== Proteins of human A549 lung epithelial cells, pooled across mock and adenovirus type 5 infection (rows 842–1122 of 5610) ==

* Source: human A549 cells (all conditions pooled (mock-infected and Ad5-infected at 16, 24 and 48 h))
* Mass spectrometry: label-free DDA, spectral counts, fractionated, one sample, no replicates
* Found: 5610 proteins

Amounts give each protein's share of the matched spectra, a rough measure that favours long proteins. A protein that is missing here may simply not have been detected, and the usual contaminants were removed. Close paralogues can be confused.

* CHCHD3 (MICOS complex subunit MIC19): 0.03%
* NSFL1C (NSFL1 cofactor p47): 0.029%
* FLOT1 (Flotillin-1): 0.029%
* SART1 (U4/U6.U5 tri-snRNP-associated protein 1): 0.029%
* HADH (Hydroxyacyl-coenzyme A dehydrogenase, mitochondrial): 0.029%
* NDUFV1 (NADH dehydrogenase [ubiquinone] flavoprotein 1, mitochondrial): 0.029%
* POLD1 (DNA polymerase delta catalytic subunit): 0.029%
* ETF1 (Eukaryotic peptide chain release factor subunit 1): 0.029%
* RPL31 (Large ribosomal subunit protein eL31): 0.029%
* TMSB4X (Thymosin beta-4): 0.029%
* MRPS9 (Small ribosomal subunit protein uS9m): 0.029%
* NARS1 (Asparagine--tRNA ligase, cytoplasmic): 0.029%
* NCAPG (Condensin complex subunit 3): 0.029%
* SCRIB (Protein scribble homolog): 0.029%
* YARS2 (Tyrosine--tRNA ligase, mitochondrial): 0.029%
* SNRPD2 (Small nuclear ribonucleoprotein Sm D2): 0.029%
* PAFAH1B3 (Platelet-activating factor acetylhydrolase IB subunit alpha1): 0.029%
* FEN1 (Flap endonuclease 1): 0.029%
* DSG2 (Desmoglein-2): 0.029%
* AKAP12 (A-kinase anchor protein 12): 0.029%
* EEF1B2 (Elongation factor 1-beta): 0.029%
* ERP44 (Endoplasmic reticulum resident protein 44): 0.029%
* NUP85 (Nuclear pore complex protein Nup85): 0.029%
* DDX19A (ATP-dependent RNA helicase DDX19A): 0.029%
* CUL1 (Cullin-1): 0.029%
* CAPN1 (Calpain-1 catalytic subunit): 0.029%
* ZFR (Zinc finger RNA-binding protein): 0.029%
* TCEA1 (Transcription elongation factor A protein 1): 0.028%
* HSD17B12 (Very-long-chain 3-oxoacyl-CoA reductase): 0.028%
* DBN1 (Drebrin): 0.028%
* NCKAP1 (Nck-associated protein 1): 0.028%
* CD109 (CD109 antigen): 0.028%
* SEC61A1 (Protein transport protein Sec61 subunit alpha isoform 1): 0.028%
* RAB14 (Ras-related protein Rab-14): 0.028%
* CPSF1 (Cleavage and polyadenylation specificity factor subunit 1): 0.028%
* SKP1 (S-phase kinase-associated protein 1): 0.028%
* SMARCA1 (SWI/SNF-related matrix-associated actin-dependent regulator of chromatin subfamily A member 1): 0.028%
* BANF1 (Barrier-to-autointegration factor): 0.028%
* SEC23IP (SEC23-interacting protein): 0.028%
* OTUB1 (Ubiquitin thioesterase OTUB1): 0.028%
* TNFAIP2 (Tumor necrosis factor alpha-induced protein 2): 0.028%
* SLTM (SAFB-like transcription modulator): 0.028%
* COPG2 (Coatomer subunit gamma-2): 0.028%
* MYL12B (Myosin regulatory light chain 12B): 0.028%
* AP2M1 (AP-2 complex subunit mu): 0.028%
* VIRMA (Protein virilizer homolog): 0.028%
* CLPTM1 (Putative lipid scramblase CLPTM1): 0.028%
* CPSF2 (Cleavage and polyadenylation specificity factor subunit 2): 0.028%
* IDH3B (Isocitrate dehydrogenase [NAD] subunit beta, mitochondrial): 0.028%
* UTP18 (U3 small nucleolar RNA-associated protein 18 homolog): 0.028%
* CYB5R3 (NADH-cytochrome b5 reductase 3): 0.028%
* UQCRFS1 (Cytochrome b-c1 complex subunit Rieske, mitochondrial): 0.028%
* SPAG9 (C-Jun-amino-terminal kinase-interacting protein 4): 0.028%
* PRMT5 (Protein arginine N-methyltransferase 5): 0.027%
* TMOD3 (Tropomodulin-3): 0.027%
* BMS1 (Ribosome biogenesis protein BMS1 homolog): 0.027%
* TARDBP (TAR DNA-binding protein 43): 0.027%
* TUBA4A (Tubulin alpha-4A chain): 0.027%
* NOC2L (Nucleolar complex protein 2 homolog): 0.027%
* NAP1L4 (Nucleosome assembly protein 1-like 4): 0.027%
* TBCB (Tubulin-folding cofactor B): 0.027%
* RBM28 (RNA-binding protein 28): 0.027%
* S100A4 (Protein S100-A4): 0.027%
* DDX50 (ATP-dependent RNA helicase DDX50): 0.027%
* RAB7A (Ras-related protein Rab-7a): 0.027%
* TIMM44 (Mitochondrial import inner membrane translocase subunit TIM44): 0.027%
* ZNF638 (Zinc finger protein 638): 0.027%
* SCFD1 (Sec1 family domain-containing protein 1): 0.027%
* SRP54 (Signal recognition particle subunit SRP54): 0.027%
* MTHFD2 (Bifunctional methylenetetrahydrofolate dehydrogenase/cyclohydrolase, mitochondrial): 0.027%
* PMPCA (Mitochondrial-processing peptidase subunit alpha): 0.027%
* GSTO1 (Glutathione S-transferase omega-1): 0.027%
* BZW1 (eIF5-mimic protein 2): 0.027%
* NUP214 (Nuclear pore complex protein Nup214): 0.027%
* ANP32A (Acidic leucine-rich nuclear phosphoprotein 32 family member A): 0.027%
* S100A6 (Protein S100-A6): 0.027%
* YWHAB (14-3-3 protein beta/alpha): 0.027%
* EIF2A (Eukaryotic translation initiation factor 2A): 0.027%
* NAPA (Alpha-soluble NSF attachment protein): 0.027%
* CBX5 (Chromobox protein homolog 5): 0.027%
* CARS1 (Cysteine--tRNA ligase, cytoplasmic): 0.027%
* SRSF2 (Serine/arginine-rich splicing factor 2): 0.027%
* G3BP2 (Ras GTPase-activating protein-binding protein 2): 0.027%
* WDR75 (WD repeat-containing protein 75): 0.027%
* ABCC4 (ATP-binding cassette sub-family C member 4): 0.027%
* CUL3 (Cullin-3): 0.027%
* SNRPB (Small nuclear ribonucleoprotein-associated proteins B and B'): 0.027%
* SPR (Sepiapterin reductase): 0.027%
* ACTR1A (Alpha-centractin): 0.027%
* NACA (Nascent polypeptide-associated complex subunit alpha): 0.027%
* NDUFA9 (NADH dehydrogenase [ubiquinone] 1 alpha subcomplex subunit 9, mitochondrial): 0.027%
* EIF3G (Eukaryotic translation initiation factor 3 subunit G): 0.027%
* BAZ1A (Bromodomain adjacent to zinc finger domain protein 1A): 0.027%
* APRT (Adenine phosphoribosyltransferase): 0.027%
* MGST1 (Microsomal glutathione S-transferase 1): 0.027%
* AIMP2 (Aminoacyl tRNA synthase complex-interacting multifunctional protein 2): 0.026%
* PSMB7 (Proteasome subunit beta type-7): 0.026%
* FUBP3 (Far upstream element-binding protein 3): 0.026%
* SOD1 (Superoxide dismutase [Cu-Zn]): 0.026%
* PSMD14 (26S proteasome non-ATPase regulatory subunit 14): 0.026%
* RALY (RNA-binding protein Raly): 0.026%
* SRSF3 (Serine/arginine-rich splicing factor 3): 0.026%
* MMS19 (MMS19 nucleotide excision repair protein homolog): 0.026%
* ATXN2L (Ataxin-2-like protein): 0.026%
* USP14 (Ubiquitin carboxyl-terminal hydrolase 14): 0.026%
* CNDP2 (Cytosolic non-specific dipeptidase): 0.026%
* DNAJA2 (DnaJ homolog subfamily A member 2): 0.026%
* RAB2A (Ras-related protein Rab-2A): 0.026%
* MTDH (Protein LYRIC): 0.026%
* FKBP3 (Peptidyl-prolyl cis-trans isomerase FKBP3): 0.026%
* CLIP1 (CAP-Gly domain-containing linker protein 1): 0.026%
* RRS1 (Ribosome biogenesis regulatory protein homolog): 0.026%
* AGR2 (Anterior gradient protein 2 homolog): 0.026%
* PSMD5 (26S proteasome non-ATPase regulatory subunit 5): 0.026%
* CAPZA1 (F-actin-capping protein subunit alpha-1): 0.026%
* DDX47 (Probable ATP-dependent RNA helicase DDX47): 0.026%
* GRHPR (Glyoxylate reductase/hydroxypyruvate reductase): 0.026%
* TRMT6 (tRNA (adenine(58)-N(1))-methyltransferase non-catalytic subunit TRM6): 0.026%
* PTCD3 (Small ribosomal subunit protein mS39): 0.026%
* EPS8L2 (Epidermal growth factor receptor kinase substrate 8-like protein 2): 0.026%
* GLRX3 (Glutaredoxin-3): 0.026%
* AQR (RNA helicase aquarius): 0.026%
* UTP14A (U3 small nucleolar RNA-associated protein 14 homolog A): 0.026%
* SCP2 (Sterol carrier protein 2): 0.026%
* SEC24C (Protein transport protein Sec24C): 0.026%
* LAP3 (Cytosol aminopeptidase): 0.026%
* CPSF7 (Cleavage and polyadenylation specificity factor subunit 7): 0.026%
* FAM120A (Constitutive coactivator of PPAR-gamma-like protein 1): 0.025%
* TNPO3 (Transportin-3): 0.025%
* EDC4 (Enhancer of mRNA-decapping protein 4): 0.025%
* PTGES2 (Prostaglandin E synthase 2): 0.025%
* KPNA4 (Importin subunit alpha-3): 0.025%
* LUC7L3 (Luc7-like protein 3): 0.025%
* PPP2CB (Serine/threonine-protein phosphatase 2A catalytic subunit beta isoform): 0.025%
* ESF1 (ESF1 homolog): 0.025%
* TRA2B (Transformer-2 protein homolog beta): 0.025%
* POLRMT (DNA-directed RNA polymerase, mitochondrial): 0.025%
* CAV1 (Caveolin-1): 0.025%
* PTRH2 (Peptidyl-tRNA hydrolase 2, mitochondrial): 0.025%
* HPRT1 (Hypoxanthine-guanine phosphoribosyltransferase): 0.025%
* PPP1R12A (Protein phosphatase 1 regulatory subunit 12A): 0.025%
* AHSA1 (Activator of 90 kDa heat shock protein ATPase homolog 1): 0.025%
* DARS2 (Aspartate--tRNA ligase, mitochondrial): 0.025%
* ENAH (Protein enabled homolog): 0.025%
* SERPINB6 (Serpin B6): 0.025%
* RPS20 (Small ribosomal subunit protein uS10): 0.025%
* DDX39A (ATP-dependent RNA helicase DDX39A): 0.025%
* ATAD3A (ATPase family AAA domain-containing protein 3A): 0.025%
* CAT (Catalase): 0.025%
* WDR36 (WD repeat-containing protein 36): 0.025%
* TP53I3 (Quinone oxidoreductase PIG3): 0.025%
* PSMD4 (26S proteasome non-ATPase regulatory subunit 4): 0.025%
* BLVRA (Biliverdin reductase A): 0.025%
* AIMP1 (Aminoacyl tRNA synthase complex-interacting multifunctional protein 1): 0.025%
* RPL22 (Large ribosomal subunit protein eL22): 0.025%
* LACTB2 (Endoribonuclease LACTB2): 0.025%
* KDM1A (Lysine-specific histone demethylase 1A): 0.025%
* KPNA6 (Importin subunit alpha-7): 0.025%
* NPLOC4 (Nuclear protein localization protein 4 homolog): 0.025%
* RPS25 (Small ribosomal subunit protein eS25): 0.025%
* PLXNB2 (Plexin-B2): 0.025%
* VAT1 (Synaptic vesicle membrane protein VAT-1 homolog): 0.025%
* RAI14 (Ankycorbin): 0.025%
* RPL36A (Large ribosomal subunit protein eL42): 0.025%
* HDAC1 (Histone deacetylase 1): 0.025%
* TMED10 (Transmembrane emp24 domain-containing protein 10): 0.025%
* ARPC4 (Actin-related protein 2/3 complex subunit 4): 0.025%
* SLC25A24 (Mitochondrial adenyl nucleotide antiporter SLC25A24): 0.025%
* MRTO4 (mRNA turnover protein 4 homolog): 0.024%
* ALDH9A1 (4-trimethylaminobutyraldehyde dehydrogenase): 0.024%
* LACTB (Serine beta-lactamase-like protein LACTB, mitochondrial): 0.024%
* RRP9 (U3 small nucleolar RNA-interacting protein 2): 0.024%
* GNAS (Guanine nucleotide-binding protein G(s) subunit alpha isoforms short): 0.024%
* ACADM (Medium-chain specific acyl-CoA dehydrogenase, mitochondrial): 0.024%
* CLPX (ATP-dependent clpX-like chaperone, mitochondrial): 0.024%
* ERP29 (Endoplasmic reticulum resident protein 29): 0.024%
* TXNL1 (Thioredoxin-like protein 1): 0.024%
* RPS27 (Small ribosomal subunit protein eS27): 0.024%
* TWF1 (Twinfilin-1): 0.024%
* UTP15 (U3 small nucleolar RNA-associated protein 15 homolog): 0.024%
* RO60 (RNA-binding protein RO60): 0.024%
* ARHGEF1 (Rho guanine nucleotide exchange factor 1): 0.024%
* HKDC1 (Hexokinase HKDC1): 0.024%
* SQSTM1 (Sequestosome-1): 0.024%
* HIBADH (3-hydroxyisobutyrate dehydrogenase, mitochondrial): 0.024%
* RNF20 (E3 ubiquitin-protein ligase BRE1A): 0.024%
* PDLIM1 (PDZ and LIM domain protein 1): 0.024%
* SRPRB (Signal recognition particle receptor subunit beta): 0.024%
* POP1 (Ribonucleases P/MRP protein subunit POP1): 0.024%
* NDUFA10 (NADH dehydrogenase [ubiquinone] 1 alpha subcomplex subunit 10, mitochondrial): 0.024%
* IPO9 (Importin-9): 0.024%
* NOL11 (Nucleolar protein 11): 0.024%
* CDK1 (Cyclin-dependent kinase 1): 0.024%
* ZMPSTE24 (CAAX prenyl protease 1 homolog): 0.024%
* DDX56 (Probable ATP-dependent RNA helicase DDX56): 0.024%
* EPB41L1 (Band 4.1-like protein 1): 0.024%
* ALDH7A1 (Alpha-aminoadipic semialdehyde dehydrogenase): 0.024%
* H1-5 (Histone H1.5): 0.024%
* LRRFIP1 (Leucine-rich repeat flightless-interacting protein 1): 0.024%
* CDC73 (Parafibromin): 0.024%
* NCAPH (Condensin complex subunit 2): 0.024%
* ADSL (Adenylosuccinate lyase): 0.023%
* PSME1 (Proteasome activator complex subunit 1): 0.023%
* EEA1 (Early endosome antigen 1): 0.023%
* EML4 (Echinoderm microtubule-associated protein-like 4): 0.023%
* VPS29 (Vacuolar protein sorting-associated protein 29): 0.023%
* NCOR2 (Nuclear receptor corepressor 2): 0.023%
* HACD3 (Very-long-chain (3R)-3-hydroxyacyl-CoA dehydratase 3): 0.023%
* CBX3 (Chromobox protein homolog 3): 0.023%
* TBL2 (Transducin beta-like protein 2): 0.023%
* RRP1B (Ribosomal RNA processing protein 1 homolog B): 0.023%
* MTX2 (Metaxin-2): 0.023%
* PEBP1 (Phosphatidylethanolamine-binding protein 1): 0.023%
* COX5A (Cytochrome c oxidase subunit 5A, mitochondrial): 0.023%
* EIF4H (Eukaryotic translation initiation factor 4H): 0.023%
* DHX36 (ATP-dependent DNA/RNA helicase DHX36): 0.023%
* UGP2 (UTP--glucose-1-phosphate uridylyltransferase): 0.023%
* NOC4L (Nucleolar complex protein 4 homolog): 0.023%
* ZYX (Zyxin): 0.023%
* RAC1 (Ras-related C3 botulinum toxin substrate 1): 0.023%
* RAB35 (Ras-related protein Rab-35): 0.023%
* HINT1 (Adenosine 5'-monophosphoramidase HINT1): 0.023%
* PRPF31 (U4/U6 small nuclear ribonucleoprotein Prp31): 0.023%
* STAG2 (Cohesin subunit SA-2): 0.023%
* PWP2 (Periodic tryptophan protein 2 homolog): 0.023%
* DDX10 (Probable ATP-dependent RNA helicase DDX10): 0.023%
* COPS4 (COP9 signalosome complex subunit 4): 0.023%
* ACAD9 (Complex I assembly factor ACAD9, mitochondrial): 0.023%
* HSDL2 (Hydroxysteroid dehydrogenase-like protein 2): 0.023%
* NUP188 (Nucleoporin NUP188): 0.023%
* VASP (Vasodilator-stimulated phosphoprotein): 0.023%
* CHORDC1 (Cysteine and histidine-rich domain-containing protein 1): 0.023%
* DNM2 (Dynamin-2): 0.023%
* RDH11 (Retinol dehydrogenase 11): 0.022%
* CA12 (Carbonic anhydrase 12): 0.022%
* PRRC2C (Protein PRRC2C): 0.022%
* DTYMK (Thymidylate kinase): 0.022%
* RPF2 (Ribosome production factor 2 homolog): 0.022%
* PEPD (Xaa-Pro dipeptidase): 0.022%
* FXR1 (RNA-binding protein FXR1): 0.022%
* UCHL5 (Ubiquitin carboxyl-terminal hydrolase isozyme L5): 0.022%
* FLOT2 (Flotillin-2): 0.022%
* ACO1 (Cytoplasmic aconitate hydratase): 0.022%
* CNPY2 (Protein canopy homolog 2): 0.022%
* TMEM33 (Transmembrane protein 33): 0.022%
* NUP210 (Nuclear pore membrane glycoprotein 210): 0.022%
* U2AF1 (Splicing factor U2AF 35 kDa subunit): 0.022%
* PDLIM5 (PDZ and LIM domain protein 5): 0.022%
* ERGIC1 (Endoplasmic reticulum-Golgi intermediate compartment protein 1): 0.022%
* ATL2 (Atlastin-2): 0.022%
* DAZAP1 (DAZ-associated protein 1): 0.022%
* RBM3 (RNA-binding protein 3): 0.022%
* SAP18 (Histone deacetylase complex subunit SAP18): 0.022%
* ATRX (Transcriptional regulator ATRX): 0.022%
* UACA (Uveal autoantigen with coiled-coil domains and ankyrin repeats): 0.022%
* SMCHD1 (Structural maintenance of chromosomes flexible hinge domain-containing protein 1): 0.022%
* PRP4K (Serine/threonine-protein kinase PRP4 homolog): 0.022%
* PSMA5 (Proteasome subunit alpha type-5): 0.022%
* GRPEL1 (GrpE protein homolog 1, mitochondrial): 0.022%
* CTNNBL1 (Beta-catenin-like protein 1): 0.022%
* TOR1AIP1 (Torsin-1A-interacting protein 1): 0.022%
* CPSF6 (Cleavage and polyadenylation specificity factor subunit 6): 0.022%
* SLC2A1 (Solute carrier family 2, facilitated glucose transporter member 1): 0.022%
* HMGCS1 (Hydroxymethylglutaryl-CoA synthase, cytoplasmic): 0.022%
* ST13 (Hsc70-interacting protein): 0.022%
* TBCA (Tubulin-specific chaperone A): 0.022%
* TECR (Very-long-chain enoyl-CoA reductase): 0.022%
* PTGES3 (Prostaglandin E synthase 3): 0.022%
* GRWD1 (Glutamate-rich WD repeat-containing protein 1): 0.022%
* SLIRP (SRA stem-loop-interacting RNA-binding protein, mitochondrial): 0.022%
* EIF1AX (Eukaryotic translation initiation factor 1A, X-chromosomal): 0.022%
* DCTN2 (Dynactin subunit 2): 0.021%
* COLGALT1 (Procollagen galactosyltransferase 1): 0.021%
* UNC45A (Protein unc-45 homolog A): 0.021%
* PUS7 (Pseudouridylate synthase 7 homolog): 0.021%
* RAB18 (Ras-related protein Rab-18): 0.021%
* RAB34 (Ras-related protein Rab-34): 0.021%
* GTF3C4 (General transcription factor 3C polypeptide 4): 0.021%
* PHF6 (PHD finger protein 6): 0.021%
* ANXA7 (Annexin A7): 0.021%
* DLAT (Dihydrolipoyllysine-residue acetyltransferase component of pyruvate dehydrogenase complex, mitochondrial): 0.021%